# Proteome of epididymal white adipose tissue from high-fat-fed mice 30 minutes after a glucose challenge (rows 1–384 of 6158)

Epididymal white adipose tissue was taken from adult mice fed a high-fat diet, fasted for six hours and then injected intraperitoneally with glucose; tissue was harvested 30 minutes later. These animals are littermate controls carrying one floxed and one germline-deleted protein kinase C epsilon (Prkce) allele but no AgRP-Cre, so PKCε is not selectively deleted in their hypothalamic AgRP neurons. They serve as the reference for a study of how PKCε in AgRP neurons affects glucose handling and sympathetic signalling to peripheral tissues. Proteins left after phosphopeptide enrichment were measured by label-free data-independent mass spectrometry.

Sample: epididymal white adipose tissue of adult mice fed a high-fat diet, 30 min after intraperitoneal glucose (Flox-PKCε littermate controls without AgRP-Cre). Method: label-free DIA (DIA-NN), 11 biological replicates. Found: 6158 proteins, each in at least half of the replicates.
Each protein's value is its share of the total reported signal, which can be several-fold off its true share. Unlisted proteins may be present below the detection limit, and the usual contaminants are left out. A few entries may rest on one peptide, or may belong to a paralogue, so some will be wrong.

  Fabp4 Fatty acid-binding protein, adipocyte [P04117]  7.8%
  Ca3 Carbonic anhydrase 3 [P16015]  3.9%
  Vim Vimentin [P20152]  2.3%
  Prdx6 Peroxiredoxin-6 [O08709]  1.1%
  Mgll Monoglyceride lipase [O35678]  1.1%
  Lgals1 Galectin-1 [P16045]  1.1%
  Cavin1 Caveolae-associated protein 1 [O54724]  0.84%
  Dbi Acyl-CoA-binding protein [P31786]  0.84%
  Aoc3 Amine oxidase [copper-containing] 3 [O70423]  0.68%
  Crip1 Cysteine-rich protein 1 [P63254]  0.64%
  Serpinh1 Serpin H1 [P19324]  0.58%
  Hsp90ab1 Heat shock protein HSP 90-beta [P11499]  0.56%
  Cav1 Caveolin-1 [P49817]  0.55%
  Ppia Peptidyl-prolyl cis-trans isomerase A [P17742]  0.53%
  Anxa2 Annexin A2 [P07356]  0.53%
  Cd36 Platelet glycoprotein 4 [Q08857]  0.52%
  Fabp5 Fatty acid-binding protein 5 [Q05816]  0.52%
  Hspa8 Heat shock cognate 71 kDa protein [P63017]  0.5%
  Cyb5a Cytochrome b5 [P56395]  0.49%
  Apoa1 Apolipoprotein A-I [Q00623]  0.48%
  Anxa5 Annexin A5 [P48036]  0.47%
  Tf Serotransferrin [Q921I1]  0.46%
  Serpina1a Alpha-1-antitrypsin 1-1 [P07758]  0.45%
  Hpx Hemopexin [Q91X72]  0.44%
  S100a10 Protein S100-A10 [P08207]  0.44%
  Ehd2 EH domain-containing protein 2 [Q8BH64]  0.43%
  Ctsd Cathepsin D [P18242]  0.39%
  Eef1a1 Elongation factor 1-alpha 1 [P10126]  0.37%
  Gpx1 Glutathione peroxidase 1 [P11352]  0.37%
  Lgals3 Galectin-3 [P16110]  0.35%
  Gpd1 Glycerol-3-phosphate dehydrogenase [NAD(+)], cytoplasmic [P13707]  0.35%
  Ttr Transthyretin [P07309]  0.34%
  Ahnak  0.34%
  Sptan1 Spectrin alpha chain, non-erythrocytic 1 [P16546]  0.33%
  Acsl1 Long-chain-fatty-acid--CoA ligase 1 [P41216]  0.32%
  Me1 NADP-dependent malic enzyme [P06801]  0.32%
  Plin1 Perilipin-1 [Q8CGN5]  0.31%
  Anxa6 Annexin A6 [P14824]  0.3%
  Atp5f1b ATP synthase F(1) complex catalytic subunit beta, mitochondrial [P56480]  0.3%
  S100a11 Protein S100-A11 [P50543]  0.3%
  Aldoa Fructose-bisphosphate aldolase A [P05064]  0.29%
  Cfl1 Cofilin-1 [P18760]  0.28%
  Apoa4 Apolipoprotein A-IV [P06728]  0.27%
  Tpi1 Triosephosphate isomerase [P17751]  0.27%
  Sod1 Superoxide dismutase [Cu-Zn] [P08228]  0.27%
  Prdx1 Peroxiredoxin-1 [P35700]  0.26%
  S100a6 Protein S100-A6 [P14069]  0.26%
  Gstm1 Glutathione S-transferase Mu 1 [P10649]  0.25%
  Msn Moesin [P26041]  0.25%
  Serpina1d Alpha-1-antitrypsin 1-4 [Q00897]  0.25%
  Anxa1 Annexin A1 [P10107]  0.25%
  Mdh1 Malate dehydrogenase, cytoplasmic [P14152]  0.24%
  Ctsz Cathepsin Z [Q9WUU7]  0.24%
  Ctsb Cathepsin B [P10605]  0.23%
  Ces1d Carboxylesterase 1D [Q8VCT4]  0.22%
  Actg1 Actin, cytoplasmic 2 [P63260]  0.22%
  Ldha L-lactate dehydrogenase A chain [P06151]  0.21%
  Fasn Fatty acid synthase [P19096]  0.2%
  Gstz1 Maleylacetoacetate isomerase [Q9WVL0]  0.2%
  Lum Lumican [P51885]  0.19%
  Plin4 Perilipin-4 [O88492]  0.19%
  Prdx5 Peroxiredoxin-5, mitochondrial [P99029]  0.19%
  Sncg Gamma-synuclein [Q9Z0F7]  0.19%
  Idh1 Isocitrate dehydrogenase [NADP] cytoplasmic [O88844]  0.19%
  Cavin2 Caveolae-associated protein 2 [Q63918]  0.18%
  Akr1a1 Aldo-keto reductase family 1 member A1 [Q9JII6]  0.18%
  Cmklr1 Chemerin-like receptor 1 [P97468]  0.18%
  Cycs Cytochrome c, somatic [P62897]  0.17%
  Ywhae 14-3-3 protein epsilon [P62259]  0.17%
  Dcn Decorin [P28654]  0.17%
  Cyb5r3 NADH-cytochrome b5 reductase 3 [Q9DCN2]  0.17%
  Cox6a1 Cytochrome c oxidase subunit 6A1, mitochondrial [P43024]  0.17%
  Cavin3 Caveolae-associated protein 3 [Q91VJ2]  0.16%
  Actn1 Alpha-actinin-1 [Q7TPR4]  0.16%
  Hspg2 Basement membrane-specific heparan sulfate proteoglycan core protein [Q05793]  0.16%
  Rtn4 Reticulon-4 [Q99P72]  0.16%
  Hba-a1  0.16%
  Txn Thioredoxin [P10639]  0.16%
  Hspa5 Endoplasmic reticulum chaperone BiP [P20029]  0.16%
  Col15a1 Collagen alpha-1(XV) chain [O35206]  0.15%
  Rac1 Ras-related C3 botulinum toxin substrate 1 [P63001]  0.15%
  Actn4 Alpha-actinin-4 [P57780]  0.15%
  Cdc42 Cell division control protein 42 homolog [P60766]  0.15%
  Ephx1 Epoxide hydrolase 1 [Q9D379]  0.15%
  Pdia3 Protein disulfide-isomerase A3 [P27773]  0.15%
  Rpl26 Large ribosomal subunit protein uL24 [P61255]  0.15%
  Vcp Transitional endoplasmic reticulum ATPase [Q01853]  0.14%
  Nid1 Nidogen-1 [P10493]  0.14%
  Col1a1 Collagen alpha-1(I) chain [P11087]  0.14%
  Mdh2 Malate dehydrogenase, mitochondrial [P08249]  0.14%
  Prdx4 Peroxiredoxin-4 [O08807]  0.14%
  Glul Glutamine synthetase [P15105]  0.14%
  Hsp90aa1 Heat shock protein HSP 90-alpha [P07901]  0.14%
  Cav2 Caveolin-2 [Q9WVC3]  0.14%
  Ywhag 14-3-3 protein gamma [P61982]  0.14%
  Acadl Long-chain specific acyl-CoA dehydrogenase, mitochondrial [P51174]  0.14%
  Myl6 Myosin light polypeptide 6 [Q60605]  0.13%
  Pgd 6-phosphogluconate dehydrogenase, decarboxylating [Q9DCD0]  0.13%
  Gsn Gelsolin [P13020]  0.13%
  Ahsg Alpha-2-HS-glycoprotein [P29699]  0.13%
  Mgst1 Microsomal glutathione S-transferase 1 [Q91VS7]  0.13%
  Serpina3k Serine protease inhibitor A3K [P07759]  0.13%
  Ces1c Carboxylesterase 1C [P23953]  0.13%
  Calr Calreticulin [P14211]  0.13%
  Tubb5 Tubulin beta-5 chain [P99024]  0.13%
  P4hb Protein disulfide-isomerase [P09103]  0.12%
  G6pdx Glucose-6-phosphate 1-dehydrogenase X [Q00612]  0.12%
  Prelp Prolargin [Q9JK53]  0.12%
  Prkar2b cAMP-dependent protein kinase type II-beta regulatory subunit [P31324]  0.12%
  Echs1 Enoyl-CoA hydratase, mitochondrial [Q8BH95]  0.12%
  Grn Progranulin [P28798]  0.12%
  Myh9 Myosin-9 [Q8VDD5]  0.12%
  Tmem43 Transmembrane protein 43 [Q9DBS1]  0.12%
  Mtpn Myotrophin [P62774]  0.12%
  Serpina1b Alpha-1-antitrypsin 1-2 [P22599]  0.12%
  Pfn1 Profilin-1 [P62962]  0.11%
  Tkt Transketolase [P40142]  0.11%
  Fth1 Ferritin heavy chain [P09528]  0.11%
  Sorbs1 Sorbin and SH3 domain-containing protein 1 [Q62417]  0.11%
  Col6a2 Collagen alpha-2(VI) chain [Q02788]  0.11%
  Mug1 Murinoglobulin-1 [P28665]  0.11%
  Vps35 Vacuolar protein sorting-associated protein 35 [Q9EQH3]  0.11%
  Lamc1 Laminin subunit gamma-1 [P02468]  0.11%
  Pkm Pyruvate kinase PKM [P52480]  0.11%
  Rps15a Small ribosomal subunit protein uS8 [P62245]  0.11%
  Rpl7a Large ribosomal subunit protein eL8 [P12970]  0.11%
  Pgk1 Phosphoglycerate kinase 1 [P09411]  0.11%
  Scp2 Sterol carrier protein 2 [P32020]  0.11%
  Bgn Biglycan [P28653]  0.11%
  Acaa2 3-ketoacyl-CoA thiolase, mitochondrial [Q8BWT1]  0.11%
  Hbbt1  0.11%
  Cmbl Carboxymethylenebutenolidase homolog [Q8R1G2]  0.1%
  Lipe Hormone-sensitive lipase [P54310]  0.1%
  Cat Catalase [P24270]  0.1%
  Abhd5 1-acylglycerol-3-phosphate O-acyltransferase ABHD5 [Q9DBL9]  0.1%
  Ywhab 14-3-3 protein beta/alpha [Q9CQV8]  0.1%
  Sdha Succinate dehydrogenase [ubiquinone] flavoprotein subunit, mitochondrial [Q8K2B3]  0.1%
  Col6a1 Collagen alpha-1(VI) chain [Q04857]  0.099%
  Abhd12 Lysophosphatidylserine lipase ABHD12 [Q99LR1]  0.099%
  St13 Hsc70-interacting protein [Q99L47]  0.099%
  Ndufv1 NADH dehydrogenase [ubiquinone] flavoprotein 1, mitochondrial [Q91YT0]  0.099%
  Myo1c Unconventional myosin-Ic [Q9WTI7]  0.099%
  Thy1 Thy-1 membrane glycoprotein [P01831]  0.098%
  Rps29 Small ribosomal subunit protein uS14 [P62274]  0.097%
  Pzp Pregnancy zone protein [Q61838]  0.097%
  Col6a3  0.097%
  Capn2 Calpain-2 catalytic subunit [O08529]  0.097%
  Lamb2 Laminin subunit beta-2 [Q61292]  0.097%
  Hadhb Trifunctional enzyme subunit beta, mitochondrial [Q99JY0]  0.097%
  Ltf Lactotransferrin [P08071]  0.097%
  Cstb Cystatin-B [Q62426]  0.097%
  Dysf Dysferlin [Q9ESD7]  0.096%
  Rtn3 Reticulon-3 [Q9ES97]  0.096%
  Hspb1 Heat shock protein beta-1 [P14602]  0.095%
  Trap1 Heat shock protein 75 kDa, mitochondrial [Q9CQN1]  0.095%
  Eml2 Echinoderm microtubule-associated protein-like 2 [Q7TNG5]  0.093%
  Slc25a5 ADP/ATP translocase 2 [P51881]  0.092%
  Lcp1 Plastin-2 [Q61233]  0.092%
  Lmna Prelamin-A/C [P48678]  0.09%
  Pgam1 Phosphoglycerate mutase 1 [Q9DBJ1]  0.089%
  Blvrb Flavin reductase (NADPH) [Q923D2]  0.089%
  Pdia4 Protein disulfide-isomerase A4 [P08003]  0.089%
  Pebp1 Phosphatidylethanolamine-binding protein 1 [P70296]  0.088%
  Col1a2 Collagen alpha-2(I) chain [Q01149]  0.088%
  Gstt1 Glutathione S-transferase theta-1 [Q64471]  0.087%
  Aldh2 Aldehyde dehydrogenase, mitochondrial [P47738]  0.087%
  Hsp90b1 Endoplasmin [P08113]  0.087%
  Etfa Electron transfer flavoprotein subunit alpha, mitochondrial [Q99LC5]  0.086%
  Cfd Complement factor D [P03953]  0.086%
  Eci1 Enoyl-CoA delta isomerase 1, mitochondrial [P42125]  0.086%
  Apoa2 Apolipoprotein A-II [P09813]  0.086%
  Acadm Medium-chain specific acyl-CoA dehydrogenase, mitochondrial [P45952]  0.086%
  Psap Prosaposin [Q61207]  0.086%
  Sptbn1 Spectrin beta chain, non-erythrocytic 1 [Q62261]  0.085%
  Hadh Hydroxyacyl-coenzyme A dehydrogenase, mitochondrial [Q61425]  0.085%
  Phgdh D-3-phosphoglycerate dehydrogenase [Q61753]  0.083%
  Fhl1 Four and a half LIM domains protein 1 [P97447]  0.083%
  Myh10 Myosin-10 [Q61879]  0.083%
  Hspe1 10 kDa heat shock protein, mitochondrial [Q64433]  0.082%
  Ech1 Delta(3,5)-Delta(2,4)-dienoyl-CoA isomerase, mitochondrial [O35459]  0.082%
  Nt5c 5'(3')-deoxyribonucleotidase, cytosolic type [Q9JM14]  0.082%
  Ap2b1 AP-2 complex subunit beta [Q9DBG3]  0.082%
  Tecr Very-long-chain enoyl-CoA reductase [Q9CY27]  0.082%
  Adh1 Alcohol dehydrogenase 1 [P00329]  0.082%
  Ctsa Lysosomal protective protein [P16675]  0.082%
  Dld Dihydrolipoyl dehydrogenase, mitochondrial [O08749]  0.082%
  Krt8 Keratin, type II cytoskeletal 8 [P11679]  0.081%
  Flna Filamin-A [Q8BTM8]  0.08%
  Psma6 Proteasome subunit alpha type-6 [Q9QUM9]  0.079%
  Nsdhl Sterol-4-alpha-carboxylate 3-dehydrogenase, decarboxylating [Q9R1J0]  0.079%
  Prdx2 Peroxiredoxin-2 [Q61171]  0.078%
  Ighm Immunoglobulin heavy constant mu [P01872]  0.078%
  4931406C07Rik  0.078%
  Eef1g Elongation factor 1-gamma [Q9D8N0]  0.077%
  Ywhaq 14-3-3 protein theta [P68254]  0.077%
  Reep5 Receptor expression-enhancing protein 5 [Q60870]  0.077%
  Vapa Vesicle-associated membrane protein-associated protein A [Q9WV55]  0.076%
  Canx Calnexin [P35564]  0.076%
  Idh2 Isocitrate dehydrogenase [NADP], mitochondrial [P54071]  0.076%
  Fah Fumarylacetoacetase [P35505]  0.075%
  Ftl1 Ferritin light chain 1 [P29391]  0.075%
  Mfap5 Microfibrillar-associated protein 5 [Q9QZJ6]  0.075%
  Slc25a4 ADP/ATP translocase 1 [P48962]  0.074%
  Esyt1 Extended synaptotagmin-1 [Q3U7R1]  0.074%
  Ogn Mimecan [Q62000]  0.074%
  Anxa3 Annexin A3 [O35639]  0.074%
  Ehd1 EH domain-containing protein 1 [Q9WVK4]  0.073%
  Atp6v1a V-type proton ATPase catalytic subunit A [P50516]  0.073%
  Lgmn Legumain [O89017]  0.073%
  Decr1 2,4-dienoyl-CoA reductase [(3E)-enoyl-CoA-producing], mitochondrial [Q9CQ62]  0.073%
  Hnrnpa2b1 Heterogeneous nuclear ribonucleoproteins A2/B1 [O88569]  0.073%
  Ak3 GTP:AMP phosphotransferase AK3, mitochondrial [Q9WTP7]  0.073%
  Glod4 Glyoxalase domain-containing protein 4 [Q9CPV4]  0.072%
  Sod3 Extracellular superoxide dismutase [Cu-Zn] [O09164]  0.072%
  Actbl2 Beta-actin-like protein 2 [Q8BFZ3]  0.072%
  Vcl Vinculin [Q64727]  0.071%
  Lamb1 Laminin subunit beta-1 [P02469]  0.071%
  Mif Macrophage migration inhibitory factor [P34884]  0.071%
  Ccdc88c Protein Daple [Q6VGS5]  0.071%
  Hspd1 60 kDa heat shock protein, mitochondrial [P63038]  0.07%
  Eno2 Gamma-enolase [P17183]  0.07%
  Capg Macrophage-capping protein [P24452]  0.07%
  Gdi2 Rab GDP dissociation inhibitor beta [Q61598]  0.07%
  Rpl3 Large ribosomal subunit protein uL3 [P27659]  0.069%
  Slc25a1 Tricarboxylate transport protein, mitochondrial [Q8JZU2]  0.068%
  Tpm1 Tropomyosin alpha-1 chain [P58771]  0.067%
  Cotl1 Coactosin-like protein [Q9CQI6]  0.067%
  Rps7 Small ribosomal subunit protein eS7 [P62082]  0.067%
  H6pd GDH/6PGL endoplasmic bifunctional protein [Q8CFX1]  0.067%
  Ganab Neutral alpha-glucosidase AB [Q8BHN3]  0.067%
  Actr3 Actin-related protein 3 [Q99JY9]  0.067%
  Rps9 Small ribosomal subunit protein uS4 [Q6ZWN5]  0.066%
  Ckb Creatine kinase B-type [Q04447]  0.066%
  Cd99 CD99 antigen [Q8VCN6]  0.065%
  Ltc4s Leukotriene C4 synthase [Q60860]  0.065%
  Csrp1 Cysteine and glycine-rich protein 1 [P97315]  0.065%
  Ywhaz 14-3-3 protein zeta/delta [P63101]  0.064%
  Prxl2a Peroxiredoxin-like 2A [Q9CYH2]  0.064%
  Tubb4b Tubulin beta-4B chain [P68372]  0.064%
  Aco2 Aconitate hydratase, mitochondrial [Q99KI0]  0.064%
  Cs Citrate synthase, mitochondrial [Q9CZU6]  0.064%
  Cndp2 Cytosolic non-specific dipeptidase [Q9D1A2]  0.063%
  Ilk Scaffold protein ILK [O55222]  0.063%
  Psma1 Proteasome subunit alpha type-1 [Q9R1P4]  0.062%
  Sparc SPARC [P07214]  0.062%
  Park7 Parkinson disease protein 7 homolog [Q99LX0]  0.061%
  Idh3b  0.061%
  Arhgdia Rho GDP-dissociation inhibitor 1 [Q99PT1]  0.061%
  Nono Non-POU domain-containing octamer-binding protein [Q99K48]  0.061%
  Rpl12 Large ribosomal subunit protein uL11 [P35979]  0.06%
  Esd S-formylglutathione hydrolase [Q9R0P3]  0.06%
  Ppib Peptidyl-prolyl cis-trans isomerase B [P24369]  0.06%
  Epb41l2 Band 4.1-like protein 2 [O70318]  0.06%
  Ephx2 Bifunctional epoxide hydrolase 2 [P34914]  0.06%
  Wdr1 WD repeat-containing protein 1 [O88342]  0.06%
  Hp Haptoglobin [Q61646]  0.06%
  Tmem205 Transmembrane protein 205 [Q91XE8]  0.06%
  Gmppb Mannose-1-phosphate guanylyltransferase catalytic subunit beta [Q8BTZ7]  0.059%
  Idh3a Isocitrate dehydrogenase [NAD] subunit alpha, mitochondrial [Q9D6R2]  0.059%
  Dpp4 Dipeptidyl peptidase 4 [P28843]  0.059%
  Gstm2 Glutathione S-transferase Mu 2 [P15626]  0.058%
  Hspa9 Stress-70 protein, mitochondrial [P38647]  0.058%
  Hsd17b4 Peroxisomal multifunctional enzyme type 2 [P51660]  0.058%
  Hmgb1 High mobility group protein B1 [P63158]  0.058%
  Lama4 Laminin subunit alpha-4 [P97927]  0.058%
  Blvra Biliverdin reductase A [Q9CY64]  0.058%
  Rhog Rho-related GTP-binding protein RhoG [P84096]  0.057%
  Ca2 Carbonic anhydrase 2 [P00920]  0.057%
  Prdx3 Thioredoxin-dependent peroxide reductase, mitochondrial [P20108]  0.057%
  Derl1 Derlin-1 [Q99J56]  0.057%
  Ak2 Adenylate kinase 2, mitochondrial [Q9WTP6]  0.057%
  Tpm4 Tropomyosin alpha-4 chain [Q6IRU2]  0.057%
  Art3 Ecto-ADP-ribosyltransferase 3 [Q8R2G4]  0.057%
  Atox1 Copper transport protein ATOX1 [O08997]  0.057%
  Clu Clusterin [Q06890]  0.057%
  Vdac1 Non-selective voltage-gated ion channel VDAC1 [Q60932]  0.056%
  Glud1 Glutamate dehydrogenase 1, mitochondrial [P26443]  0.056%
  Ddt D-dopachrome decarboxylase [O35215]  0.056%
  Fgb Fibrinogen beta chain [Q8K0E8]  0.056%
  Otub1 Ubiquitin thioesterase OTUB1 [Q7TQI3]  0.056%
  Pon2 Serum paraoxonase/arylesterase 2 [Q62086]  0.056%
  Cp Ceruloplasmin [Q61147]  0.056%
  Apoe Apolipoprotein E [P08226]  0.056%
  Tagln2 Transgelin-2 [Q9WVA4]  0.056%
  Fga Fibrinogen alpha chain [E9PV24]  0.055%
  Arpc2 Actin-related protein 2/3 complex subunit 2 [Q9CVB6]  0.055%
  Eif5a Eukaryotic translation initiation factor 5A-1 [P63242]  0.055%
  Psmd7 26S proteasome non-ATPase regulatory subunit 7 [P26516]  0.055%
  Hbat1  0.055%
  Aldh6a1 Methylmalonate-semialdehyde/malonate-semialdehyde dehydrogenase [acylating], mitochondrial [Q9EQ20]  0.055%
  Cd68 Macrosialin [P31996]  0.054%
  H1-4 Histone H1.4 [P43274]  0.054%
  Taldo1 Transaldolase [Q93092]  0.054%
  Lta4h Leukotriene A-4 hydrolase [P24527]  0.054%
  Cox5a Cytochrome c oxidase subunit 5A, mitochondrial [P12787]  0.054%
  Rpl31 Large ribosomal subunit protein eL31 [P62900]  0.054%
  Por NADPH--cytochrome P450 reductase [P37040]  0.054%
  Tagln Transgelin [P37804]  0.053%
  Pygb Glycogen phosphorylase, brain form [Q8CI94]  0.053%
  Txndc12 Thioredoxin domain-containing protein 12 [Q9CQU0]  0.053%
  Dlat Dihydrolipoyllysine-residue acetyltransferase component of pyruvate dehydrogenase complex, mitochondrial [Q8BMF4]  0.053%
  Eif3f Eukaryotic translation initiation factor 3 subunit F [Q9DCH4]  0.053%
  Ndufb9 NADH dehydrogenase [ubiquinone] 1 beta subcomplex subunit 9 [Q9CQJ8]  0.053%
  Eef1d Elongation factor 1-delta [P57776]  0.053%
  Eef2 Elongation factor 2 [P58252]  0.053%
  Rab10 Ras-related protein Rab-10 [P61027]  0.052%
  Atl3 Atlastin-3 [Q91YH5]  0.052%
  Lrrc59 Leucine-rich repeat-containing protein 59 [Q922Q8]  0.052%
  Calu Calumenin [O35887]  0.051%
  S100a4 Protein S100-A4 [P07091]  0.051%
  Timm13 Mitochondrial import inner membrane translocase subunit Tim13 [P62075]  0.051%
  Bcap31 B-cell receptor-associated protein 31 [Q61335]  0.051%
  Aldh3b2 Aldehyde dehydrogenase family 3 member B2 [E9Q3E1]  0.051%
  Agpat2 1-acyl-sn-glycerol-3-phosphate acyltransferase beta [Q8K3K7]  0.051%
  Atp5pb ATP synthase peripheral stalk subunit b, mitochondrial [Q9CQQ7]  0.05%
  Dstn Destrin [Q9R0P5]  0.05%
  Pgm1 Phosphoglucomutase-1 [Q9D0F9]  0.05%
  Hmox2 Heme oxygenase 2 [O70252]  0.05%
  Sh3glb1 Endophilin-B1 [Q9JK48]  0.05%
  Cox6c Cytochrome c oxidase subunit 6C [Q9CPQ1]  0.05%
  Pdha1 Pyruvate dehydrogenase E1 component subunit alpha, somatic form, mitochondrial [P35486]  0.05%
  Psma7 Proteasome subunit alpha type-7 [Q9Z2U0]  0.05%
  Crip2 Cysteine-rich protein 2 [Q9DCT8]  0.05%
  Rras Ras-related protein R-Ras [P10833]  0.05%
  Vps29 Vacuolar protein sorting-associated protein 29 [Q9QZ88]  0.049%
  Vat1 Synaptic vesicle membrane protein VAT-1 homolog [Q62465]  0.049%
  Uqcrc1 Cytochrome b-c1 complex subunit 1, mitochondrial [Q9CZ13]  0.049%
  Mcam Cell surface glycoprotein MUC18 [Q8R2Y2]  0.049%
  Dnaaf1 Dynein axonemal assembly factor 1 [Q9D2H9]  0.049%
  Arpc4 Actin-related protein 2/3 complex subunit 4 [P59999]  0.049%
  Rps12 Small ribosomal subunit protein eS12 [P63323]  0.049%
  Lxn Latexin [P70202]  0.049%
  Samhd1 Deoxynucleoside triphosphate triphosphohydrolase SAMHD1 [Q60710]  0.048%
  Arpc3 Actin-related protein 2/3 complex subunit 3 [Q9JM76]  0.048%
  Fh Fumarate hydratase, mitochondrial [P97807]  0.048%
  Cast Calpastatin [P51125]  0.048%
  Csad Cysteine sulfinic acid decarboxylase [Q9DBE0]  0.047%
  Cyc1 Cytochrome c1, heme protein, mitochondrial [Q9D0M3]  0.047%
  Ube2l3 Ubiquitin-conjugating enzyme E2 L3 [P68037]  0.047%
  Acads Short-chain specific acyl-CoA dehydrogenase, mitochondrial [Q07417]  0.047%
  Ran GTP-binding nuclear protein Ran [P62827]  0.047%
  Fn1 Fibronectin [P11276]  0.047%
  Itgb1 Integrin beta-1 [P09055]  0.047%
  Strap Serine-threonine kinase receptor-associated protein [Q9Z1Z2]  0.047%
  Tns1 Tensin-1 [E9Q0S6]  0.047%
  Hnrnpu Heterogeneous nuclear ribonucleoprotein U [Q8VEK3]  0.047%
  Suclg1 Succinate--CoA ligase [ADP/GDP-forming] subunit alpha, mitochondrial [Q9WUM5]  0.046%
  Gnai2 Guanine nucleotide-binding protein G(i) subunit alpha-2 [P08752]  0.046%
  Gsto1 Glutathione S-transferase omega-1 [O09131]  0.046%
  Gpx3 Glutathione peroxidase 3 [P46412]  0.046%
  Ppa1 Inorganic pyrophosphatase [Q9D819]  0.046%
  Cyb5b Cytochrome b5 type B [Q9CQX2]  0.046%
  Sepsecs O-phosphoseryl-tRNA(Sec) selenium transferase [Q6P6M7]  0.046%
  Ndufa4 Cytochrome c oxidase subunit NDUFA4 [Q62425]  0.046%
  Acat1 Acetyl-CoA acetyltransferase, mitochondrial [Q8QZT1]  0.046%
  Gnb1 Guanine nucleotide-binding protein G(I)/G(S)/G(T) subunit beta-1 [P62874]  0.046%
  Gc Vitamin D-binding protein [P21614]  0.045%
  Tpp1 Tripeptidyl-peptidase 1 [O89023]  0.045%
  Hnrnpk Heterogeneous nuclear ribonucleoprotein K [P61979]  0.045%
  Septin10 Septin-10 [Q8C650]  0.045%
  Dpt Dermatopontin [Q9QZZ6]  0.044%
  Anxa4 Annexin A4 [P97429]  0.044%
  Etfdh Electron transfer flavoprotein-ubiquinone oxidoreductase, mitochondrial [Q921G7]  0.044%
  Scd1 Acyl-CoA desaturase 1 [P13516]  0.044%
  Etfb Electron transfer flavoprotein subunit beta [Q9DCW4]  0.044%
  Dync1h1 Cytoplasmic dynein 1 heavy chain 1 [Q9JHU4]  0.044%
  Hrg Histidine-rich glycoprotein [Q9ESB3]  0.043%
  Adamts5 A disintegrin and metalloproteinase with thrombospondin motifs 5 [Q9R001]  0.043%
  Lrpap1 Alpha-2-macroglobulin receptor-associated protein [P55302]  0.043%
  Snrpg Small nuclear ribonucleoprotein G [P62309]  0.043%
  Rpsa Small ribosomal subunit protein uS2 [P14206]  0.043%
  Rps19 Small ribosomal subunit protein eS19 [Q9CZX8]  0.043%
  Abcd2 ATP-binding cassette sub-family D member 2 [Q61285]  0.043%
  Utrn  0.043%
  Rps21 Small ribosomal subunit protein eS21 [Q9CQR2]  0.042%
  Cmpk1 UMP-CMP kinase [Q9DBP5]  0.042%
  Pdia6 Protein disulfide-isomerase A6 [Q922R8]  0.042%
  Rab15 Ras-related protein Rab-15 [Q8K386]  0.042%
  Actr2 Actin-related protein 2 [P61161]  0.042%
  Rab1b Ras-related protein Rab-1B [Q9D1G1]  0.042%
  Tln1 Talin-1 [P26039]  0.042%
  Sod2 Superoxide dismutase [Mn], mitochondrial [P09671]  0.042%
  Gda Guanine deaminase [Q9R111]  0.042%
  Aldh1l1 Cytosolic 10-formyltetrahydrofolate dehydrogenase [Q8R0Y6]  0.042%

The adipocyte fatty acid-binding protein Fabp4 leads the list, and other hallmarks of adipocytes follow, including carbonic anhydrase 3, monoglyceride lipase, perilipin-1, Cd36, Aoc3 and the caveolar proteins caveolin-1 and cavin-1. Plasma proteins such as albumin, serotransferrin, hemopexin, apolipoprotein A-I, alpha-1-antitrypsin and transthyretin also rank high. These reflect blood and interstitial fluid held in this well-vascularised tissue rather than adipocyte synthesis. Values are each protein's share of total measured intensity, not absolute amounts.